Title: ANP1 (Mannan polymerase II complex ANP1 subunit), Saccharomyces cerevisiae

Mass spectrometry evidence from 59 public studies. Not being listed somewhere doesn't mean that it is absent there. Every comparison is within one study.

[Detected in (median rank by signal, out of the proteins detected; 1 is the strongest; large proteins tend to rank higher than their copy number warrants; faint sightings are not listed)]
  cultured cells	no. 1600 of 3500 (53 studies, middle half 1300 to 1900)

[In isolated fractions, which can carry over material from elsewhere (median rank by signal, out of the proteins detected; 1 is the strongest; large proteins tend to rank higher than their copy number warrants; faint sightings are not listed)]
  cultured cells, ER membranes, Rtn1 immunoisolation	no. 160 of 2300 (1 study)
  cultured cells, ER membranes, Elo3 immunoisolation	no. 180 of 2100 (1 study)
  cultured cells, carbonate-washed membranes	no. 290 of 2900 (1 study)
  cultured cells, 24,000 g pellet	no. 470 of 3400 (1 study)
  cultured cells, 12,000 g pellet	no. 520 of 3600 (1 study)
  cultured cells, vacuolar membrane	no. 580 of 2600 (1 study)
  cultured cells, crude membranes	no. 800 of 3500 (1 study)
  cultured cells, 78,000 g pellet	no. 760 of 2800 (1 study)
  cultured cells, mitochondria	no. 790 of 3000 (1 study)
  cultured cells, insoluble fraction	no. 870 of 3200 (2 studies, 820 to 910)
  cultured cells, 6,000 g pellet	no. 1100 of 4000 (1 study)

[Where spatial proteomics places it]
  Golgi apparatus	yeast cells
  golgi apparatus	yeast cells

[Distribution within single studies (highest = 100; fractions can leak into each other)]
  fractions of cultured cells: carbonate-washed membranes 100, ER membranes, Rtn1 immunoisolation 66, crude membranes 41, whole 13
  fractions of cultured cells: 100 kDa filter retentate 100, 30 kDa filter retentate 34
  fractions of cultured cells: 24,000 g pellet 100, 12,000 g pellet 98, 6,000 g pellet 49, 78,000 g pellet 42, down to cytosol 1

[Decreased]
  chromatin fraction of alpha-factor G1-arrested Saccharomyces cerevisiae cells | Zeocin vs untreated, in wild-type cells | 1.4-fold (n=3)
  Saccharomyces cerevisiae cells | 42 °C for 60 min vs 25 °C, Hsf1-depleted Msn2/4-deleted cells | 2.6-fold (n=3)
  Saccharomyces cerevisiae cells | 37 °C for 60 min vs 25 °C, Hsf1-depleted Msn2/4-deleted cells | 1.8-fold (n=3)
  clarified lysate of Saccharomyces cerevisiae BY4742 cells from log-phase culture | desiccated and rehydrated soluble fraction vs total lysate | 2.6-fold (n=3)

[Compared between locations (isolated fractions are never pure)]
  Saccharomyces cerevisiae cells expressing Elo3 bait grown in SCD complete medium | Elo3-isolated ER membranes vs whole cell lysate | 12-fold higher (n=3)
  Saccharomyces cerevisiae cells expressing Rtn1 bait grown in SCD complete medium | Rtn1-isolated ER membranes vs whole cell lysate | 13-fold higher (n=3)